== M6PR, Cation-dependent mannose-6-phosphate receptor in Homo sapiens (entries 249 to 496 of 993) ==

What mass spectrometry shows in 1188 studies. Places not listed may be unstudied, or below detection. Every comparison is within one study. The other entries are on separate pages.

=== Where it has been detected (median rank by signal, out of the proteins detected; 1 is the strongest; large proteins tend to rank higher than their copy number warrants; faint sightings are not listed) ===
* NCI-H1975 cells: no. 1600 of 5500 (2 studies, 1500 to 1700)
* BE(2)-C cells: no. 1600 of 5400 (2 studies, 1400 to 1800)
* HPAF-II cells: no. 1100 of 2700 (3 studies, 1100 to 1300)
* thyroid: no. 980 of 2000 (2 studies, 880 to 1100)
* 1321N1 cells: no. 2300 of 11000 (1 study)
* cardiac microtissue: no. 1300 of 3300 (1 study)
* blood platelets: no. 1100 of 2600 (4 studies, 500 to 1400)
* RD cells: no. 1900 of 7700 (2 studies, 1300 to 2600)
* MKL-1 cells (Homo sapiens with Merkel cell polyomavirus): no. 1400 of 3900 (1 study)
* KMS-34 cells: no. 1500 of 4700 (1 study)
* ECRF24 cells: no. 1300 of 3300 (1 study)
* dermal fibroblasts: no. 1700 of 5700 (8 studies, middle half 1000 to 2800)
* right atrial appendage: no. 1400 of 3900 (1 study)
* HPDE cells: no. 1100 of 2500 (1 study)
* NIH:OVCAR-3 cells: no. 1500 of 4900 (1 study)
* aortic valve: no. 1400 of 3800 (1 study)
* U251 cells: no. 1600 of 5400 (3 studies, 1500 to 2600)
* HUVEC-CS cells: no. 1700 of 5900 (1 study)
* OECM-1 cells: no. 1800 of 6700 (1 study)
* NUGC-4 cells: no. 1100 of 2300 (1 study)
* valve interstitial cells: no. 1900 of 7600 (1 study)
* MCF-7 cells: no. 1600 of 5200 (26 studies, middle half 1400 to 2600)
* NT2 cells: no. 1700 of 6100 (2 studies, 1100 to 2400)
* HGEK-16 gingival keratinocytes (Homo sapiens with Aggregatibacter aphrophilus): no. 1300 of 3300 (1 study)
* SW480 cells: no. 1800 of 6700 (8 studies, middle half 1200 to 2200)
* TT cells: no. 2000 of 8100 (1 study)
* bone marrow mesenchymal progenitor cells: no. 1300 of 3500 (1 study)
* cytotrophoblast progenitor cells: no. 1200 of 2900 (1 study)
* mammary xenograft tumor (Homo sapiens with Mus musculus): no. 2000 of 8100 (1 study)
* kidney tubular epithelial cells: no. 2200 of 9200 (1 study)
* kidney: no. 1400 of 3900 (5 studies, 960 to 2700)
* ES-2 cells: no. 1600 of 4800 (1 study)
* RPE1 cells: no. 1400 of 3800 (4 studies, 760 to 1900)
* HGEK-16 gingival keratinocytes (Homo sapiens with Aggregatibacter aphrophilus with Aggregatibacter actinomycetemcomitans): no. 1300 of 3300 (1 study)
* osteoblasts: no. 1900 of 7100 (1 study)
* RPMI-8226 cells: no. 1800 of 6200 (2 studies, 1700 to 1900)
* Caco-2 cells (Homo sapiens with Severe acute respiratory syndrome coronavirus 2): no. 1600 of 5100 (4 studies, 1500 to 2100)
* chronic lymphocytic leukemia cells: no. 1400 of 3800 (3 studies, 760 to 1600)
* H1792 cells: no. 1200 of 2900 (1 study)
* SUP-T1 cells: no. 1200 of 2700 (2 studies, 1100 to 1200)
* A549-ACE2 cells (Homo sapiens with Severe acute respiratory syndrome coronavirus 2): no. 1700 of 5700 (3 studies, 820 to 2600)
* carotid atherosclerotic plaque: no. 1500 of 4400 (1 study)
* SNU-423 cells: no. 1900 of 6600 (1 study)
* patient-derived glioblastoma cells: no. 1500 of 4100 (1 study)
* KARPAS-45 cells: no. 1300 of 3400 (1 study)
* SKM-1 cells: no. 1800 of 6000 (1 study)
* pericytes: no. 1900 of 6500 (1 study)
* A549-ACE2 cells: no. 1700 of 5700 (3 studies, 730 to 2700)
* Caki-2 cells: no. 1300 of 3300 (1 study)
* cervical squamous cell carcinoma cells: no. 1800 of 6300 (1 study)
* T-REx-293 cells: no. 1900 of 7100 (2 studies, 1400 to 2500)
* THP-1 cells (Homo sapiens with Mycobacterium marinum): no. 1300 of 3100 (1 study)
* Purkinje cells: no. 1300 of 3400 (1 study)
* KG-1 cells: no. 1800 of 6000 (1 study)
* GP2d cells: no. 1800 of 6200 (1 study)
* B-ALL cells: no. 990 of 1800 (1 study)
* activated CD4+ T cells: no. 1400 of 3400 (1 study)
* OE19 cells: no. 1300 of 3200 (1 study)
* SH-SY5Y cells: no. 2000 of 7300 (14 studies, middle half 1500 to 2500)
* trophectoderm-like cells: no. 2200 of 8600 (1 study)
* SW480 and SW620 cells: no. 1400 of 3700 (1 study)
* LNCaP AI cells: no. 1900 of 6700 (1 study)
* Mono-Mac-6 cells: no. 1800 of 6000 (1 study)
* lung: no. 1600 of 4700 (7 studies, 960 to 2000)
* cultured cancer cells: no. 2100 of 8300 (1 study)
* A2780 cells: no. 2000 of 7300 (3 studies, 1800 to 2200)
* glioblastoma cells: no. 1400 of 3600 (5 studies, 1100 to 4400)
* fibroblasts (Homo sapiens with human cytomegalovirus): no. 1900 of 6600 (1 study)
* cancer cell lines: no. 2000 of 6900 (2 studies, 1400 to 2600)
* Ramos cells: no. 1800 of 5500 (4 studies, 920 to 2200)
* SK-N-SH cells (Homo sapiens with Japanese encephalitis virus): no. 1300 of 3200 (1 study)
* Jurkat cells: no. 1900 of 6500 (13 studies, middle half 1700 to 3000)
* NCH82 cells: no. 1200 of 2600 (1 study)
* iPSC-derived neurons: no. 2000 of 7400 (4 studies, 960 to 3500)
* SGBS preadipocytes: no. 1200 of 2600 (1 study)
* breast tumor: no. 1600 of 4600 (5 studies, 850 to 4300)
* osteosarcoma cells: no. 2000 of 7100 (1 study)
* Panc-1 cells: no. 1800 of 5900 (7 studies, 1300 to 2800)
* diffuse intrinsic pontine glioma cells: no. 1400 of 3300 (1 study)
* oral squamous cell carcinoma: no. 1600 of 4600 (1 study)
* A673 cells: no. 1800 of 5900 (2 studies, 1500 to 2200)
* GAMG cells: no. 2000 of 7000 (2 studies, 1500 to 2500)
* lymphoma cell lines: no. 2300 of 9100 (1 study)
* umbilical cord blood: no. 1100 of 2200 (1 study)
* temporal artery: no. 1600 of 4200 (1 study)
* intracellular in epithelial cells (Pseudomonas aeruginosa with Homo sapiens): no. 1600 of 4200 (1 study)
* COR-L24 cells: no. 2200 of 8500 (1 study)
* HMC3 cells: no. 2200 of 8100 (2 studies, 710 to 3600)
* C3A cells: no. 1400 of 3400 (1 study)
* Huh7 cells (Homo sapiens with Poliovirus): no. 1000 of 1800 (1 study)
* granulosa cells: no. 1400 of 3400 (3 studies, 1400 to 1800)
* HPAC cells: no. 1200 of 2400 (3 studies, 990 to 2000)
* HGEK-16 gingival keratinocytes: no. 1400 of 3100 (1 study)
* HBEC3-KT cells: no. 1700 of 4600 (1 study)
* skin organoid epidermis: no. 2100 of 7100 (1 study)
* OVCAR-8 cells: no. 2000 of 6300 (2 studies, 1600 to 2400)
* SK-N-SH cells: no. 1400 of 3300 (1 study)
* retina: no. 1600 of 4100 (2 studies, 1400 to 1700)
* Huh7 cells (Homo sapiens with Zika virus): no. 1000 of 1800 (1 study)
* iPSC-derived cardiomyocyte differentiation culture: no. 1600 of 4400 (1 study)
* trophoblast stem cells: no. 1800 of 5200 (2 studies, 1100 to 2400)
* BT40 cells: no. 1700 of 4600 (1 study)
* induced regulatory T cells: no. 1500 of 3500 (1 study)
* HEK293 cells: no. 2000 of 6400 (39 studies, middle half 1400 to 2500)
* UM-UC-3 cells: no. 1600 of 4100 (2 studies, 1500 to 1800)
* JJN-3 cells: no. 2300 of 8400 (1 study)
* blastocyst: no. 1900 of 5800 (1 study)
* MIA PaCa-2 cells: no. 1900 of 5600 (10 studies, middle half 1300 to 2400)
* jejunal enteroids: no. 2100 of 6700 (1 study)
* heart: no. 1600 of 4200 (3 studies, 1200 to 3000)
* HPB-ALL cells: no. 1400 of 3200 (1 study)
* glioblastoma primary cells: no. 1400 of 3200 (1 study)
* THP-1 macrophages (Homo sapiens with Vaccinia virus): no. 2100 of 7200 (1 study)
* neural stem cells: no. 2300 of 8400 (2 studies)
* LN-18 cells: no. 1200 of 2300 (1 study)
* bronchial epithelial cells (Homo sapiens with Severe acute respiratory syndrome-related coronavirus): no. 1900 of 5400 (1 study)
* jejunal enterocytes: no. 2000 of 6200 (1 study)
* skin: no. 1500 of 3700 (3 studies, 1500 to 2200)
* ileum: no. 1500 of 3500 (1 study)
* epidermal keratinocytes: no. 1500 of 3400 (2 studies, 1200 to 1800)
* K562 cells: no. 2000 of 6100 (21 studies, middle half 1400 to 2700)
* placenta: no. 1300 of 2500 (1 study)
* HAP1 cells: no. 2100 of 7000 (12 studies, middle half 1900 to 2300)
* pluripotent stem cells: no. 1900 of 5600 (1 study)
* LP-1 cells: no. 2300 of 8100 (1 study)
* BPH1 cells: no. 1000 of 1600 (1 study)
* enteroids: no. 2000 of 6300 (1 study)
* SK-N-SH cells (Homo sapiens with West Nile virus): no. 1500 of 3200 (1 study)
* A549 cells (Homo sapiens with Severe acute respiratory syndrome coronavirus 2): no. 1600 of 4100 (4 studies, 980 to 2300)
* luminal progenitor cells: no. 2000 of 5800 (1 study)
* retinal pigment epithelium: no. 2200 of 7100 (1 study)
* DLD-1 cells: no. 1700 of 4200 (8 studies, middle half 1200 to 1900)
* SUIT-2 cells: no. 1200 of 2300 (2 studies, 1200 to 1300)
* DU145 cells: no. 2000 of 6200 (2 studies, 2000 to 2100)
* HSB-2 cells: no. 1500 of 3300 (1 study)
* HFF-1 cells (Homo sapiens with Human betaherpesvirus 5): no. 1800 of 5100 (1 study)
* MEL202 R625G-DEG cells: no. 2300 of 7900 (1 study)
* synovial membrane: no. 2200 of 7000 (1 study)
* vertebra bone marrow: no. 1900 of 5400 (1 study)
* kidney organoids: no. 1600 of 3800 (2 studies, 1400 to 1800)
* 22Rv1 cells: no. 1900 of 5200 (7 studies, 590 to 3400)
* SF188 cells: no. 1400 of 2800 (1 study)
* DAOY cells: no. 2000 of 5900 (2 studies, 1100 to 2900)
* Huh7 cells (Homo sapiens with Severe acute respiratory syndrome coronavirus 2): no. 2000 of 5900 (2 studies, 1300 to 2700)
* MCF7 and T47D cells: no. 2200 of 7400 (1 study)
* NUGC cells: no. 1200 of 2200 (1 study)
* colorectal cancer organoids: no. 1800 of 4600 (4 studies, 740 to 4100)
* H441 cells: no. 2300 of 7600 (3 studies, 1200 to 2700)
* MDA-MB-436 cells: no. 1100 of 1600 (1 study)
* OV231 cells: no. 2200 of 7200 (1 study)
* GSC456 glioblastoma stem cells: no. 2200 of 7000 (1 study)
* ABC-1 cells: no. 1500 of 3300 (1 study)
* pancreatic ductal adenocarcinoma xenograft (Homo sapiens with Mus musculus): no. 1400 of 2800 (1 study)
* N/TERT keratinocytes: no. 1800 of 4700 (1 study)
* neural progenitor cells: no. 2300 of 7300 (3 studies, 1400 to 2600)
* stratum corneum: no. 1600 of 3500 (1 study)
* MM6 cells: no. 2000 of 5900 (1 study)
* skin-derived mast cells: no. 1700 of 4100 (1 study)
* UPMM3 cells: no. 1500 of 3200 (1 study)
* UPMM2 cells: no. 1400 of 3000 (1 study)
* NCI-H1650 cells: no. 1500 of 3300 (1 study)
* PL45 cells: no. 1300 of 2500 (1 study)
* temporal lobe: no. 1600 of 3800 (1 study)
* A549 cells (Homo sapiens with Human adenovirus C serotype 5): no. 2000 of 5600 (1 study)
* MEG-01 cells: no. 2300 of 7300 (2 studies, 1700 to 2800)
* low-density neutrophils: no. 1500 of 3200 (1 study)
* HBLAK cells: no. 1300 of 2400 (1 study)
* lung alveoli: no. 1100 of 1700 (1 study)
* dermal lymphatic endothelial cells: no. 1800 of 4600 (1 study)
* blood: no. 1600 of 3400 (1 study)
* HFE cells: no. 1100 of 1700 (1 study)
* induced pluripotent stem cells: no. 2300 of 7500 (16 studies, middle half 1800 to 3200)
* prostate tumor orthograft (Homo sapiens with Mus musculus): no. 1500 of 3000 (1 study)
* VCaP cells: no. 2100 of 6300 (2 studies, 1900 to 2400)
* left ventricle myocardium: no. 1400 of 2700 (2 studies, 1100 to 1800)
* N/TERT-1 keratinocytes: no. 2200 of 6900 (1 study)
* HEK293T cells: no. 2000 of 5700 (33 studies, middle half 1700 to 2700)
* HFFF2 cells: no. 2200 of 6700 (1 study)
* HepG2 cells: no. 2100 of 6000 (20 studies, middle half 1500 to 2600)
* H1944 cells: no. 1400 of 2700 (1 study)
* bronchial epithelial cells: no. 1800 of 4600 (2 studies, 1800 to 1900)
* A1847 cells: no. 1800 of 4400 (1 study)
* H226 cells: no. 1500 of 3100 (1 study)
* WPMY-1 cells: no. 1500 of 3100 (1 study)
* lung microvascular endothelial cells: no. 1800 of 4600 (1 study)
* 2-cell embryo: no. 2100 of 6100 (1 study)
* UPMD2 cells: no. 1500 of 3200 (1 study)
* head and neck squamous cell carcinoma tumor: no. 2600 of 9200 (1 study)
* HT-29 cells: no. 2400 of 7500 (5 studies, 1900 to 4400)
* iPSC-derived cardiomyocytes: no. 2100 of 6100 (6 studies, 1500 to 4100)
* HaCaT cells: no. 2300 of 7100 (4 studies, 560 to 3700)
* glioblastoma stem cells: no. 1500 of 2900 (2 studies, 1300 to 1700)
* aortic endothelial cells: no. 2200 of 6100 (2 studies, 1800 to 2500)
* T-ALL cells: no. 1900 of 4800 (2 studies, 1400 to 2500)
* pancreatic tumor epithelium: no. 1600 of 3200 (1 study)
* coronary artery smooth muscle cells: no. 1700 of 3600 (2 studies, 1600 to 1700)
* hTERT RPE-1 cells: no. 2300 of 7100 (3 studies, 1600 to 3400)
* HCT116 cells: no. 2000 of 5400 (32 studies, middle half 1600 to 2300)
* lentoid bodies: no. 2600 of 8700 (1 study)
* IMR-32 cells: no. 1600 of 3200 (1 study)
* myocardium: no. 2100 of 6000 (1 study)
* SW1990 cells: no. 2300 of 7000 (1 study)
* endothelial colony forming cells: no. 2500 of 8300 (1 study)
* A-498 cells: no. 2000 of 5300 (2 studies, 1300 to 2800)
* neutrophils: no. 1700 of 3800 (2 studies, 640 to 2800)
* cardiac endothelial cells: no. 2600 of 8400 (1 study)
* Hep3B2.1-7 cells: no. 2300 of 6600 (1 study)
* bronchial epithelial cells (Homo sapiens with Severe acute respiratory syndrome coronavirus 2): no. 2000 of 5400 (1 study)
* RD cells (Homo sapiens with Enterovirus A71): no. 1400 of 2600 (1 study)
* NLF cells: no. 1700 of 3600 (1 study)
* LNCaP cells: no. 2200 of 6000 (5 studies, 1300 to 4100)
* HCCLM3 cells: no. 2200 of 5800 (1 study)
* B cells: no. 1900 of 4400 (2 studies, 930 to 2800)
* cardiac organoids: no. 2000 of 5100 (2 studies, 1800 to 2200)
* Hs 578T cells: no. 2200 of 5800 (1 study)
* cerebral cortex: no. 2100 of 5500 (4 studies, 1900 to 3000)
* Huh7 xenograft tumor (Homo sapiens with Mus musculus): no. 1900 of 4400 (1 study)
* endometrium: no. 1800 of 4000 (1 study)
* brain: no. 1900 of 4300 (2 studies, 1300 to 2400)
* KYSE-270 cells: no. 2600 of 8300 (1 study)
* ovarian carcinoma: no. 1900 of 4400 (1 study)
* jejunal mucosa: no. 2300 of 6400 (1 study)
* colon: no. 1900 of 4400 (6 studies, 830 to 2900)
* MKN45 cells: no. 1400 of 2400 (1 study)
* MCF10A cells: no. 2000 of 4900 (8 studies, middle half 1700 to 2900)
* meibomian gland carcinoma cells: no. 1800 of 3800 (1 study)
* H4 neuroglioma cells: no. 1700 of 3500 (1 study)
* visceral adipose tissue: no. 1400 of 2400 (2 studies, 1200 to 1500)
* bone marrow plasma cells: no. 2000 of 4900 (2 studies, 1400 to 2600)
* primary hepatocytes: no. 2100 of 5400 (2 studies, 2000 to 2200)
* 293T cells: no. 2100 of 5400 (2 studies, 1300 to 2900)
* prostate: no. 2000 of 4700 (2 studies, 1200 to 2700)
* PNT1A cells: no. 2100 of 5300 (1 study)
* urinary bladder: no. 2000 of 4600 (1 study)
* MRC-5 cells (Homo sapiens with Simian adenovirus Y25 with Severe acute respiratory syndrome coronavirus 2): no. 2200 of 5900 (1 study)
* lymph node: no. 1300 of 2000 (1 study)
* kidney cortex: no. 2000 of 4600 (2 studies, 1300 to 2600)
* H1975 cells: no. 1600 of 3000 (1 study)
* femoral artery: no. 1800 of 3600 (1 study)
* pancreatic stroma: no. 2100 of 5300 (1 study)
* cancer-associated fibroblasts: no. 2400 of 6700 (2 studies, 2000 to 2800)
* HFF-1 cells (Homo sapiens with Monkeypox virus): no. 1600 of 3000 (1 study)
* MRC-5 cells: no. 2300 of 5900 (1 study)
* HEK293T cells (Homo sapiens with Severe acute respiratory syndrome coronavirus 2): no. 2100 of 5200 (1 study)
* H460 cells: no. 2000 of 4800 (2 studies, 1200 to 2800)
* liver: no. 2000 of 4800 (16 studies, middle half 1700 to 2500)
* NALM-6 cells: no. 2700 of 8100 (1 study)
* myoblasts: no. 1700 of 3400 (1 study)